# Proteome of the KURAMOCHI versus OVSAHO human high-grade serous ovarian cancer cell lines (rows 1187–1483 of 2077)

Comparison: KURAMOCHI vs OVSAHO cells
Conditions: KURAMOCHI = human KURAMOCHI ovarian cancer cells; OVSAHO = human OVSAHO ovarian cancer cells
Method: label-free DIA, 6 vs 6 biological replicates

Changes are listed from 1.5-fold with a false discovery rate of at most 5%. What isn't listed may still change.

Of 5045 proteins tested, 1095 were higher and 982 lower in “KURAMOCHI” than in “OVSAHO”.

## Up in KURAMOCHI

| gene | accession | description | fold | replicates agreeing |
| --- | --- | --- | --- | --- |
| DECR2 | Q9NUI1 | Peroxisomal 2,4-dienoyl-CoA reductase [(3E)-enoyl-CoA-producing] | 2.1-fold | 6/6 |
| MTR | Q99707 | Methionine synthase | 2.1-fold | 6/6 |
| TPD52L1 | Q16890 | Tumor protein D53 | 2.1-fold | 6/6 |
| RPA3 | P35244 | Replication protein A 14 kDa subunit | 2.1-fold | 6/6 |
| SLC25A20 | O43772 | Mitochondrial carnitine/acylcarnitine carrier protein | 2.1-fold | 6/6 |
| RO60 | P10155 | RNA-binding protein RO60 | 2.1-fold | 6/6 |
| GNS | P15586 | N-acetylglucosamine-6-sulfatase | 2.1-fold | 6/6 |
| IFI16 | Q16666 | Gamma-interferon-inducible protein 16 | 2.1-fold | 6/6 |
| MYH14 | Q7Z406 | Myosin-14 | 2.1-fold | 6/6 |
| B3GALT6 | Q96L58 | Beta-1,3-galactosyltransferase 6 | 2.1-fold | 5/5 |
| COG7 | P83436 | Conserved oligomeric Golgi complex subunit 7 | 2.1-fold | 6/6 |
| ABAT | P80404 | 4-aminobutyrate aminotransferase, mitochondrial | 2.1-fold | 6/6 |
| LUZP1 | Q86V48 | Leucine zipper protein 1 | 2.1-fold | 6/6 |
| OSTC | Q9NRP0 | Oligosaccharyltransferase complex subunit OSTC | 2.1-fold | 6/6 |
| PPM1B | O75688 | Protein phosphatase 1B | 2.1-fold | 6/6 |
| CCDC43 | Q96MW1 | Coiled-coil domain-containing protein 43 | 2.1-fold | 6/6 |
| MCM3 | P25205 | DNA replication licensing factor MCM3 | 2.1-fold | 6/6 |
| UQCRQ | O14949 | Cytochrome b-c1 complex subunit 8 | 2.1-fold | 6/6 |
| POTEF/ACTB/ACTG1/… | A5A3E0 | POTE ankyrin domain family member F | 2.1-fold | 6/6 |
| RPN2 | P04844 | Dolichyl-diphosphooligosaccharide--protein glycosyltransferase subunit 2 | 2.1-fold | 6/6 |
| CAP2 | P40123 | Adenylyl cyclase-associated protein 2 | 2.1-fold | 6/6 |
| AP1S2 | P56377 | AP-1 complex subunit sigma-2 | 2.1-fold | 6/6 |
| RICTOR | Q6R327 | Rapamycin-insensitive companion of mTOR | 2.1-fold | 6/6 |
| NIBAN2 | Q96TA1 | Protein Niban 2 | 2.1-fold | 6/6 |
| VWA8 | A3KMH1 | von Willebrand factor A domain-containing protein 8 | 2.1-fold | 6/6 |
| TCIRG1 | Q13488 | V-type proton ATPase 116 kDa subunit a 3 | 2.1-fold | 6/6 |
| CORO1B | Q9BR76 | Coronin-1B | 2.1-fold | 6/6 |
| ITGB1 | P05556 | Integrin beta-1 | 2.1-fold | 6/6 |
| PHF23 | Q9BUL5 | PHD finger protein 23 | 2.1-fold | 6/6 |
| COG3 | Q96JB2 | Conserved oligomeric Golgi complex subunit 3 | 2.1-fold | 6/6 |
| HDDC2 | Q7Z4H3 | 5'-deoxynucleotidase HDDC2 | 2.1-fold | 6/6 |
| BPNT2 | Q9NX62 | Golgi-resident adenosine 3',5'-bisphosphate 3'-phosphatase | 2.1-fold | 6/6 |
| EIF4G3 | O43432 | Eukaryotic translation initiation factor 4 gamma 3 | 2.1-fold | 6/6 |
| INTS4 | Q96HW7 | Integrator complex subunit 4 | 2.1-fold | 4/4 |
| LCP1/PLS3 | P13796 | Plastin-2 | 2.1-fold | 6/6 |
| RDH11 | Q8TC12 | Retinol dehydrogenase 11 | 2.1-fold | 6/6 |
| DERL1 | Q9BUN8 | Derlin-1 | 2.1-fold | 6/6 |
| IPO11 | Q9UI26 | Importin-11 | 2.1-fold | 6/6 |
| CAPS | Q13938 | Calcyphosin | 2.1-fold | 6/6 |
| FNBP1L | Q5T0N5 | Formin-binding protein 1-like | 2.1-fold | 6/6 |
| ZWILCH | Q9H900 | Protein zwilch homolog | 2.1-fold | 6/6 |
| UQCRC2 | P22695 | Cytochrome b-c1 complex subunit 2, mitochondrial | 2.1-fold | 6/6 |
| LEMD2 | Q8NC56 | LEM domain-containing protein 2 | 2.1-fold | 6/6 |
| MINK1 | Q8N4C8 | Misshapen-like kinase 1 | 2.1-fold | 6/6 |
| EFHD2 | Q96C19 | EF-hand domain-containing protein D2 | 2.1-fold | 6/6 |
| UBFD1 | O14562 | Ubiquitin domain-containing protein UBFD1 | 2.1-fold | 6/6 |
| BCL2L1 | Q07817 | Bcl-2-like protein 1 | 2.1-fold | 6/6 |
| ATPAF2 | Q8N5M1 | ATP synthase mitochondrial F1 complex assembly factor 2 | 2.1-fold | 6/6 |
| SCP2 | P22307 | Sterol carrier protein 2 | 2.1-fold | 6/6 |
| PDE6D | O43924 | Retinal rod rhodopsin-sensitive cGMP 3',5'-cyclic phosphodiesterase subunit delta | 2.1-fold | 6/6 |
| RPS6KB2 | Q9UBS0 | Ribosomal protein S6 kinase beta-2 | 2.1-fold | 6/6 |
| L3HYPDH | Q96EM0 | Trans-3-hydroxy-L-proline dehydratase | 2.1-fold | 6/6 |
| RAB2A/RAB2B | P61019 | Ras-related protein Rab-2A | 2.1-fold | 6/6 |
| ACOT7 | O00154 | Cytosolic acyl coenzyme A thioester hydrolase | 2.1-fold | 6/6 |
| TPMT | P51580 | Thiopurine S-methyltransferase | 2.1-fold | 6/6 |
| PGD | P52209 | 6-phosphogluconate dehydrogenase, decarboxylating | 2.1-fold | 6/6 |
| PHPT1 | Q9NRX4 | 14 kDa phosphohistidine phosphatase | 2-fold | 6/6 |
| CFL1 | P23528 | Cofilin-1 | 2-fold | 6/6 |
| ARSA | P15289 | Arylsulfatase A | 2-fold | 6/6 |
| SEPTIN10 | Q9P0V9 | Septin-10 | 2-fold | 6/6 |
| VPS25 | Q9BRG1 | Vacuolar protein-sorting-associated protein 25 | 2-fold | 6/6 |
| WT1 | P19544 | Wilms tumor protein | 2-fold | 6/6 |
| UBE2E2 | Q96LR5 | Ubiquitin-conjugating enzyme E2 E2 | 2-fold | 3/3 |
| PLS3 | P13797 | Plastin-3 | 2-fold | 6/6 |
| PARP14 | Q460N5 | Protein mono-ADP-ribosyltransferase PARP14 | 2-fold | 6/6 |
| ASS1 | P00966 | Argininosuccinate synthase | 2-fold | 6/6 |
| BCKDHA | P12694 | 2-oxoisovalerate dehydrogenase subunit alpha, mitochondrial | 2-fold | 6/6 |
| KHDRBS3 | O75525 | KH domain-containing, RNA-binding, signal transduction-associated protein 3 | 2-fold | 6/6 |
| ZHX1 | Q9UKY1 | Zinc fingers and homeoboxes protein 1 | 2-fold | 6/6 |
| YBX2 | Q9Y2T7 | Y-box-binding protein 2 | 2-fold | 6/6 |
| MAPK1 | P28482 | Mitogen-activated protein kinase 1 | 2-fold | 6/6 |
| AACS | Q86V21 | Acetoacetyl-CoA synthetase | 2-fold | 6/6 |
| DNMBP | Q6XZF7 | Dynamin-binding protein | 2-fold | 4/5 |
| NFKBIB | Q15653 | NF-kappa-B inhibitor beta | 2-fold | 6/6 |
| ABHD10 | Q9NUJ1 | Palmitoyl-protein thioesterase ABHD10, mitochondrial | 2-fold | 6/6 |
| ARPC5 | O15511 | Actin-related protein 2/3 complex subunit 5 | 2-fold | 6/6 |
| EHD4 | Q9H223 | EH domain-containing protein 4 | 2-fold | 6/6 |
| ANXA4 | P09525 | Annexin A4 | 2-fold | 6/6 |
| PRTFDC1 | Q9NRG1 | Phosphoribosyltransferase domain-containing protein 1 | 2-fold | 6/6 |
| MFN2 | O95140 | Mitofusin-2 | 2-fold | 6/6 |
| TXNRD1 | Q16881 | Thioredoxin reductase 1, cytoplasmic | 2-fold | 6/6 |
| DHRS7B | Q6IAN0 | Dehydrogenase/reductase SDR family member 7B | 2-fold | 6/6 |
| BMP2K | Q9NSY1 | BMP-2-inducible protein kinase | 2-fold | 6/6 |
| MDN1 | Q9NU22 | Midasin | 2-fold | 6/6 |
| ATP6V0D1 | P61421 | V-type proton ATPase subunit d 1 | 2-fold | 6/6 |
| ARPC1A | Q92747 | Actin-related protein 2/3 complex subunit 1A | 2-fold | 6/6 |
| GNA11 | P29992 | Guanine nucleotide-binding protein subunit alpha-11 | 2-fold | 6/6 |
| TOR1AIP1 | Q5JTV8 | Torsin-1A-interacting protein 1 | 2-fold | 6/6 |
| MCAT | Q8IVS2 | Malonyl-CoA-acyl carrier protein transacylase, mitochondrial | 2-fold | 6/6 |
| PLS1 | Q14651 | Plastin-1 | 2-fold | 6/6 |
| FAHD1 | Q6P587 | Oxaloacetate tautomerase FAHD1, mitochondrial | 2-fold | 6/6 |
| ARID1A | O14497 | AT-rich interactive domain-containing protein 1A | 2-fold | 6/6 |
| HSPG2 | P98160 | Basement membrane-specific heparan sulfate proteoglycan core protein | 2-fold | 6/6 |
| PREP | P48147 | Prolyl endopeptidase | 2-fold | 6/6 |
| CRYZL1 | O95825 | Quinone oxidoreductase-like protein 1 | 2-fold | 6/6 |
| PLOD1 | Q02809 | Procollagen-lysine,2-oxoglutarate 5-dioxygenase 1 | 2-fold | 6/6 |
| RPA1 | P27694 | Replication protein A 70 kDa DNA-binding subunit | 2-fold | 6/6 |
| PMM2 | O15305 | Phosphomannomutase 2 | 2-fold | 6/6 |
| VTA1 | Q9NP79 | Vacuolar protein sorting-associated protein VTA1 homolog | 2-fold | 6/6 |
| HINT3 | Q9NQE9 | Adenosine 5'-monophosphoramidase HINT3 | 2-fold | 6/6 |
| ARHGAP17 | Q68EM7 | Rho GTPase-activating protein 17 | 2-fold | 6/6 |
| CYB5R3 | P00387 | NADH-cytochrome b5 reductase 3 | 2-fold | 6/6 |
| NCK2 | O43639 | Cytoplasmic protein NCK2 | 2-fold | 6/6 |
| MCM6 | Q14566 | DNA replication licensing factor MCM6 | 2-fold | 6/6 |
| SEC16A | O15027 | Protein transport protein Sec16A | 2-fold | 6/6 |
| SETD1A | O15047 | Histone-lysine N-methyltransferase SETD1A | 2-fold | 6/6 |
| GBE1 | Q04446 | 1,4-alpha-glucan-branching enzyme | 2-fold | 6/6 |
| TPM4 | P67936 | Tropomyosin alpha-4 chain | 2-fold | 6/6 |
| FKBP15 | Q5T1M5 | FK506-binding protein 15 | 2-fold | 6/6 |
| ACTR3 | P61158 | Actin-related protein 3 | 2-fold | 6/6 |
| SNTB1 | Q13884 | Beta-1-syntrophin | 2-fold | 6/6 |
| ZNF787 | Q6DD87 | Zinc finger protein 787 | 2-fold | 3/3 |
| COG2 | Q14746 | Conserved oligomeric Golgi complex subunit 2 | 2-fold | 6/6 |
| RTN3 | O95197 | Reticulon-3 | 2-fold | 6/6 |
| ATG2B | Q96BY7 | Autophagy-related protein 2 homolog B | 2-fold | 4/4 |
| MOB4 | Q9Y3A3 | MOB-like protein phocein | 2-fold | 6/6 |
| SERPINH1 | P50454 | Serpin H1 | 1.9-fold | 6/6 |
| PCMT1 | P22061 | Protein-L-isoaspartate(D-aspartate) O-methyltransferase | 1.9-fold | 6/6 |
| CTDSPL2 | Q05D32 | CTD small phosphatase-like protein 2 | 1.9-fold | 4/4 |
| LYPLA1 | O75608 | Acyl-protein thioesterase 1 | 1.9-fold | 6/6 |
| SIRT5 | Q9NXA8 | NAD-dependent protein deacylase sirtuin-5, mitochondrial | 1.9-fold | 6/6 |
| CAB39 | Q9Y376 | Calcium-binding protein 39 | 1.9-fold | 6/6 |
| TXNDC5 | Q8NBS9 | Thioredoxin domain-containing protein 5 | 1.9-fold | 6/6 |
| ALDH4A1 | P30038 | Delta-1-pyrroline-5-carboxylate dehydrogenase, mitochondrial | 1.9-fold | 6/6 |
| MCM2 | P49736 | DNA replication licensing factor MCM2 | 1.9-fold | 6/6 |
| MT-CO2 | P00403 | Cytochrome c oxidase subunit 2 | 1.9-fold | 6/6 |
| FDXR | P22570 | NADPH:adrenodoxin oxidoreductase, mitochondrial | 1.9-fold | 6/6 |
| ACTG1 | P63261 | Actin, cytoplasmic 2 | 1.9-fold | 6/6 |
| CCN1 | O00622 | CCN family member 1 | 1.9-fold | 6/6 |
| HLA-A | P04439 | HLA class I histocompatibility antigen, A alpha chain | 1.9-fold | 6/6 |
| RTN4 | Q9NQC3 | Reticulon-4 | 1.9-fold | 6/6 |
| HBS1L | Q9Y450 | HBS1-like protein | 1.9-fold | 6/6 |
| PML | P29590 | Protein PML | 1.9-fold | 6/6 |
| ANXA1 | P04083 | Annexin A1 | 1.9-fold | 6/6 |
| CCDC134 | Q9H6E4 | Coiled-coil domain-containing protein 134 | 1.9-fold | 6/6 |
| ACOT8 | O14734 | Acyl-coenzyme A thioesterase 8 | 1.9-fold | 6/6 |
| FBXW11 | Q9UKB1 | F-box/WD repeat-containing protein 11 | 1.9-fold | 3/3 |
| AHNAK | Q09666 | Neuroblast differentiation-associated protein AHNAK | 1.9-fold | 6/6 |
| YWHAZ | P63104 | 14-3-3 protein zeta/delta | 1.9-fold | 6/6 |
| GALT | P07902 | Galactose-1-phosphate uridylyltransferase | 1.9-fold | 6/6 |
| XPO4 | Q9C0E2 | Exportin-4 | 1.9-fold | 6/6 |
| PFN2 | P35080 | Profilin-2 | 1.9-fold | 6/6 |
| COMT | P21964 | Catechol O-methyltransferase | 1.9-fold | 6/6 |
| ANP32E | Q9BTT0 | Acidic leucine-rich nuclear phosphoprotein 32 family member E | 1.9-fold | 6/6 |
| BCL2L13 | Q9BXK5 | Bcl-2-like protein 13 | 1.9-fold | 6/6 |
| MAP7D1 | Q3KQU3 | MAP7 domain-containing protein 1 | 1.9-fold | 6/6 |
| ACTR2 | P61160 | Actin-related protein 2 | 1.9-fold | 6/6 |
| SET | Q01105 | Protein SET | 1.9-fold | 6/6 |
| ZC3H4 | Q9UPT8 | Zinc finger CCCH domain-containing protein 4 | 1.9-fold | 6/6 |

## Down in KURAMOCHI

| gene | accession | protein | fold | replicates agreeing |
| --- | --- | --- | --- | --- |
| STK24 | Q9Y6E0 | Serine/threonine-protein kinase 24 | 2-fold | 6/6 |
| SNX17 | Q15036 | Sorting nexin-17 | 2-fold | 6/6 |
| NOC3L | Q8WTT2 | Nucleolar complex protein 3 homolog | 2-fold | 5/5 |
| TM9SF2 | Q99805 | Transmembrane 9 superfamily member 2 | 2-fold | 6/6 |
| HSPA4 | P34932 | Heat shock 70 kDa protein 4 | 2-fold | 6/6 |
| AKAP8 | O43823 | A-kinase anchor protein 8 | 2-fold | 5/5 |
| FTSJ1 | Q9UET6 | tRNA (cytidine(32)/guanosine(34)-2'-O)-methyltransferase | 1.9-fold | 5/5 |
| P4HB | P07237 | Protein disulfide-isomerase | 1.9-fold | 6/6 |
| ATP5PB | P24539 | ATP synthase peripheral stalk subunit b, mitochondrial | 1.9-fold | 6/6 |
| H2BC26 | Q8N257 | Histone H2B type 3-B | 1.9-fold | 6/6 |
| PRDX4 | Q13162 | Peroxiredoxin-4 | 1.9-fold | 6/6 |
| GTPBP10 | A4D1E9 | GTP-binding protein 10 | 1.9-fold | 6/6 |
| EPB41L1 | Q9H4G0 | Band 4.1-like protein 1 | 1.9-fold | 6/6 |
| DCAF16 | Q9NXF7 | DDB1- and CUL4-associated factor 16 | 1.9-fold | 4/4 |
| UCKL1 | Q9NWZ5 | Uridine-cytidine kinase-like 1 | 1.9-fold | 4/5 |
| SLC33A1 | O00400 | Acetyl-coenzyme A transporter 1 | 1.9-fold | 6/6 |
| EIF1 | P41567 | Eukaryotic translation initiation factor 1 | 1.9-fold | 6/6 |
| CHD1L | Q86WJ1 | Chromodomain-helicase-DNA-binding protein 1-like | 1.9-fold | 6/6 |
| LIG3 | P49916 | DNA ligase 3 | 1.9-fold | 6/6 |
| LANCL2 | Q9NS86 | LanC-like protein 2 | 1.9-fold | 6/6 |
| MTHFS | P49914 | 5-formyltetrahydrofolate cyclo-ligase | 1.9-fold | 6/6 |
| BTAF1 | O14981 | TATA-binding protein-associated factor 172 | 1.9-fold | 6/6 |
| GOLM2 | Q6P4E1 | Protein GOLM2 | 1.9-fold | 6/6 |
| RAVER1 | Q8IY67 | Ribonucleoprotein PTB-binding 1 | 1.9-fold | 6/6 |
| C5orf22 | Q49AR2 | UPF0489 protein C5orf22 | 1.9-fold | 6/6 |
| PTGES3 | Q15185 | Prostaglandin E synthase 3 | 1.9-fold | 6/6 |
| HMGA1 | P17096 | High mobility group protein HMG-I/HMG-Y | 1.9-fold | 6/6 |
| H1-4/H1-3/H1-2 | P10412 | Histone H1.4 | 1.9-fold | 6/6 |
| NAXE | Q8NCW5 | NAD(P)H-hydrate epimerase | 1.9-fold | 6/6 |
| CD99L2 | Q8TCZ2 | CD99 antigen-like protein 2 | 1.9-fold | 6/6 |
| ATP5F1C | P36542 | ATP synthase F(1) complex subunit gamma, mitochondrial | 1.9-fold | 6/6 |
| CRYZ | Q08257 | Quinone oxidoreductase | 1.9-fold | 6/6 |
| RAB24 | Q969Q5 | Ras-related protein Rab-24 | 1.9-fold | 6/6 |
| CBX8 | Q9HC52 | Chromobox protein homolog 8 | 1.9-fold | 6/6 |
| NDUFAF2 | Q8N183 | NADH dehydrogenase [ubiquinone] 1 alpha subcomplex assembly factor 2 | 1.9-fold | 4/4 |
| KIF2C | Q99661 | Kinesin-like protein KIF2C | 1.9-fold | 6/6 |
| ARL3 | P36405 | ADP-ribosylation factor-like protein 3 | 1.9-fold | 6/6 |
| PLRG1 | O43660 | Pleiotropic regulator 1 | 1.9-fold | 6/6 |
| ADISSP | Q9GZN8 | Adipose-secreted signaling protein | 1.9-fold | 6/6 |
| PIN4 | Q9Y237 | Peptidyl-prolyl cis-trans isomerase NIMA-interacting 4 | 1.9-fold | 6/6 |
| NFXL1 | Q6ZNB6 | NF-X1-type zinc finger protein NFXL1 | 1.9-fold | 6/6 |
| MFSD3 | Q96ES6 | Major facilitator superfamily domain-containing protein 3 | 1.9-fold | 6/6 |
| UBE2A | P49459 | Ubiquitin-conjugating enzyme E2 A | 1.9-fold | 4/4 |
| BMS1 | Q14692 | Ribosome biogenesis protein BMS1 homolog | 1.9-fold | 6/6 |
| PSMF1 | Q92530 | Proteasome inhibitor PI31 subunit | 1.9-fold | 6/6 |
| DNAJC3 | Q13217 | DnaJ homolog subfamily C member 3 | 1.9-fold | 6/6 |
| UBE2C | O00762 | Ubiquitin-conjugating enzyme E2 C | 1.9-fold | 6/6 |
| DOCK1 | Q14185 | Dedicator of cytokinesis protein 1 | 1.9-fold | 6/6 |
| MTREX | P42285 | Exosome RNA helicase MTR4 | 1.9-fold | 6/6 |
| MIEF1 | L0R8F8 | Mitochondrial ribosome and complex I assembly factor AltMIEF1 | 1.9-fold | 5/5 |
| CDKN2AIPNL | Q96HQ2 | CDKN2AIP N-terminal-like protein | 1.9-fold | 5/5 |
| FADD | Q13158 | FAS-associated death domain protein | 1.9-fold | 4/4 |
| PPIB | P23284 | Peptidyl-prolyl cis-trans isomerase B | 1.9-fold | 6/6 |
| ARHGEF10 | O15013 | Rho guanine nucleotide exchange factor 10 | 1.9-fold | 2/2 |
| TMED10 | P49755 | Transmembrane emp24 domain-containing protein 10 | 1.9-fold | 6/6 |
| PHACTR4 | Q8IZ21 | Phosphatase and actin regulator 4 | 1.9-fold | 6/6 |
| RRP1 | P56182 | Ribosomal RNA processing protein 1 homolog A | 1.9-fold | 6/6 |
| TMX4 | Q9H1E5 | Thioredoxin-related transmembrane protein 4 | 1.9-fold | 4/4 |
| RRM2 | P31350 | Ribonucleoside-diphosphate reductase subunit M2 | 1.9-fold | 6/6 |
| MTX3 | Q5HYI7 | Metaxin-3 | 1.9-fold | 3/3 |
| NIP7 | Q9Y221 | 60S ribosome subunit biogenesis protein NIP7 homolog | 1.9-fold | 6/6 |
| GPT2 | Q8TD30 | Alanine aminotransferase 2 | 1.9-fold | 6/6 |
| DIMT1 | Q9UNQ2 | Dimethyladenosine transferase | 1.9-fold | 2/2 |
| NFS1 | Q9Y697 | Cysteine desulfurase | 1.9-fold | 6/6 |
| ARL2 | P36404 | ADP-ribosylation factor-like protein 2 | 1.9-fold | 6/6 |
| MRPL10 | Q7Z7H8 | Large ribosomal subunit protein uL10m | 1.9-fold | 6/6 |
| KIF3B | O15066 | Kinesin-like protein KIF3B | 1.9-fold | 6/6 |
| SDAD1 | Q9NVU7 | Protein SDA1 homolog | 1.9-fold | 4/4 |
| RPS6KA3 | P51812 | Ribosomal protein S6 kinase alpha-3 | 1.8-fold | 6/6 |
| PAK1IP1 | Q9NWT1 | p21-activated protein kinase-interacting protein 1 | 1.8-fold | 6/6 |
| NDRG3 | Q9UGV2 | Protein NDRG3 | 1.8-fold | 6/6 |
| PTRH2 | Q9Y3E5 | Peptidyl-tRNA hydrolase 2, mitochondrial | 1.8-fold | 5/6 |
| YTHDC1 | Q96MU7 | YTH domain-containing protein 1 | 1.8-fold | 4/4 |
| SYDE1 | Q6ZW31 | Rho GTPase-activating protein SYDE1 | 1.8-fold | 5/5 |
| TPCN1 | Q9ULQ1 | Two pore channel protein 1 | 1.8-fold | 4/4 |
| NUDT9 | Q9BW91 | ADP-ribose pyrophosphatase, mitochondrial | 1.8-fold | 6/6 |
| NDUFA10 | O95299 | NADH dehydrogenase [ubiquinone] 1 alpha subcomplex subunit 10, mitochondrial | 1.8-fold | 6/6 |
| VANGL1 | Q8TAA9 | Vang-like protein 1 | 1.8-fold | 4/4 |
| OAT | P04181 | Ornithine aminotransferase, mitochondrial | 1.8-fold | 6/6 |
| GPKOW | Q92917 | G-patch domain and KOW motifs-containing protein | 1.8-fold | 6/6 |
| ATP6AP1 | Q15904 | V-type proton ATPase subunit S1 | 1.8-fold | 6/6 |
| PTP4A2/PTP4A1 | Q12974 | Protein tyrosine phosphatase type IVA 2 | 1.8-fold | 6/6 |
| ANXA7 | P20073 | Annexin A7 | 1.8-fold | 6/6 |
| VPS29 | Q9UBQ0 | Vacuolar protein sorting-associated protein 29 | 1.8-fold | 6/6 |
| NOP10 | Q9NPE3 | H/ACA ribonucleoprotein complex subunit 3 | 1.8-fold | 6/6 |
| HTRA2 | O43464 | Serine protease HTRA2, mitochondrial | 1.8-fold | 6/6 |
| WDR45 | Q9Y484 | WD repeat domain phosphoinositide-interacting protein 4 | 1.8-fold | 6/6 |
| AKAP8L | Q9ULX6 | A-kinase anchor protein 8-like | 1.8-fold | 6/6 |
| SAR1A | Q9NR31 | Small COPII coat GTPase SAR1A | 1.8-fold | 6/6 |
| IMP3 | Q9NV31 | U3 small nucleolar ribonucleoprotein protein IMP3 | 1.8-fold | 6/6 |
| PWP2 | Q15269 | Periodic tryptophan protein 2 homolog | 1.8-fold | 6/6 |
| THBS3 | P49746 | Thrombospondin-3 | 1.8-fold | 6/6 |
| TSR1 | Q2NL82 | Pre-rRNA-processing protein TSR1 homolog | 1.8-fold | 6/6 |
| SNX18 | Q96RF0 | Sorting nexin-18 | 1.8-fold | 2/2 |
| BABAM1 | Q9NWV8 | BRISC and BRCA1-A complex member 1 | 1.8-fold | 6/6 |
| BCAS2 | O75934 | Pre-mRNA-splicing factor SPF27 | 1.8-fold | 6/6 |
| EIF4A3 | P38919 | Eukaryotic initiation factor 4A-III | 1.8-fold | 6/6 |
| CDC5L | Q99459 | Cell division cycle 5-like protein | 1.8-fold | 6/6 |
| PDCD5 | O14737 | Programmed cell death protein 5 | 1.8-fold | 6/6 |
| CST3 | P01034 | Cystatin-C | 1.8-fold | 6/6 |
| B4GALT1 | P15291 | Beta-1,4-galactosyltransferase 1 | 1.8-fold | 6/6 |
| RAB9A | P51151 | Ras-related protein Rab-9A | 1.8-fold | 5/5 |
| TK1 | P04183 | Thymidine kinase, cytosolic | 1.8-fold | 6/6 |
| NOM1 | Q5C9Z4 | Nucleolar MIF4G domain-containing protein 1 | 1.8-fold | 5/5 |
| TECR | Q9NZ01 | Very-long-chain enoyl-CoA reductase | 1.8-fold | 6/6 |
| TDRD3 | Q9H7E2 | Tudor domain-containing protein 3 | 1.8-fold | 5/5 |
| CARS1 | P49589 | Cysteine--tRNA ligase, cytoplasmic | 1.8-fold | 6/6 |
| DDX10 | Q13206 | Probable ATP-dependent RNA helicase DDX10 | 1.8-fold | 5/5 |
| CTBP2 | P56545 | C-terminal-binding protein 2 | 1.8-fold | 6/6 |
| CISD2 | Q8N5K1 | CDGSH iron-sulfur domain-containing protein 2 | 1.8-fold | 6/6 |
| NT5C2 | P49902 | Cytosolic purine 5'-nucleotidase | 1.8-fold | 6/6 |
| MYO5B | Q9ULV0 | Unconventional myosin-Vb | 1.8-fold | 6/6 |
| TBL3 | Q12788 | Transducin beta-like protein 3 | 1.8-fold | 6/6 |
| NDUFV1 | P49821 | NADH dehydrogenase [ubiquinone] flavoprotein 1, mitochondrial | 1.8-fold | 6/6 |
| WDR36 | Q8NI36 | WD repeat-containing protein 36 | 1.8-fold | 6/6 |
| IK | Q13123 | Protein Red | 1.8-fold | 6/6 |
| UCK2 | Q9BZX2 | Uridine-cytidine kinase 2 | 1.8-fold | 6/6 |
| WASHC1/WASH6P | A8K0Z3 | WASH complex subunit 1 | 1.8-fold | 6/6 |
| TUBGCP2 | Q9BSJ2 | Gamma-tubulin complex component 2 | 1.8-fold | 6/6 |
| LIMD1 | Q9UGP4 | LIM domain-containing protein 1 | 1.8-fold | 6/6 |
| EXD2 | Q9NVH0 | Exonuclease 3'-5' domain-containing protein 2 | 1.8-fold | 5/5 |
| TAPBP | O15533 | Tapasin | 1.8-fold | 6/6 |
| RABGGTB | P53611 | Geranylgeranyl transferase type-2 subunit beta | 1.8-fold | 6/6 |
| CHMP4B | Q9H444 | Charged multivesicular body protein 4b | 1.8-fold | 6/6 |
| SLU7 | O95391 | Pre-mRNA-splicing factor SLU7 | 1.8-fold | 4/4 |
| HSPA14 | Q0VDF9 | Heat shock 70 kDa protein 14 | 1.8-fold | 6/6 |
| EIF3G | O75821 | Eukaryotic translation initiation factor 3 subunit G | 1.8-fold | 6/6 |
| ABHD14B | Q96IU4 | Putative protein-lysine deacylase ABHD14B | 1.8-fold | 6/6 |
| RIOX1 | Q9H6W3 | Ribosomal oxygenase 1 | 1.8-fold | 5/5 |
| FARP1 | Q9Y4F1 | FERM, ARHGEF and pleckstrin domain-containing protein 1 | 1.8-fold | 6/6 |
| AKT1S1 | Q96B36 | Proline-rich AKT1 substrate 1 | 1.8-fold | 6/6 |
| CMAS | Q8NFW8 | N-acylneuraminate cytidylyltransferase | 1.8-fold | 6/6 |
| EIF2B2 | P49770 | Translation initiation factor eIF2B subunit beta | 1.8-fold | 6/6 |
| NOSIP | Q9Y314 | Nitric oxide synthase-interacting protein | 1.8-fold | 6/6 |
| UBAP2 | Q5T6F2 | Ubiquitin-associated protein 2 | 1.8-fold | 6/6 |
| OXSR1 | O95747 | Serine/threonine-protein kinase OSR1 | 1.8-fold | 6/6 |
| POLR1C | O15160 | DNA-directed RNA polymerases I and III subunit RPAC1 | 1.8-fold | 6/6 |
| ATPAF1 | Q5TC12 | ATP synthase mitochondrial F1 complex assembly factor 1 | 1.8-fold | 6/6 |
| PA2G4 | Q9UQ80 | Proliferation-associated protein 2G4 | 1.8-fold | 6/6 |
| CDKN2AIP | Q9NXV6 | CDKN2A-interacting protein | 1.8-fold | 6/6 |
| KLHL14 | Q9P2G3 | Kelch-like protein 14 | 1.8-fold | 6/6 |
| ABRAXAS2 | Q15018 | BRISC complex subunit Abraxas 2 | 1.8-fold | 6/6 |
| RARS1 | P54136 | Arginine--tRNA ligase, cytoplasmic | 1.8-fold | 6/6 |
| GCN1 | Q92616 | Stalled ribosome sensor GCN1 | 1.8-fold | 6/6 |
| GOLM1 | Q8NBJ4 | Golgi membrane protein 1 | 1.8-fold | 6/6 |
| PRSS21 | Q9Y6M0 | Testisin | 1.8-fold | 4/4 |
| GPD1L | Q8N335 | Glycerol-3-phosphate dehydrogenase 1-like protein | 1.8-fold | 6/6 |
| VPS35 | Q96QK1 | Vacuolar protein sorting-associated protein 35 | 1.8-fold | 6/6 |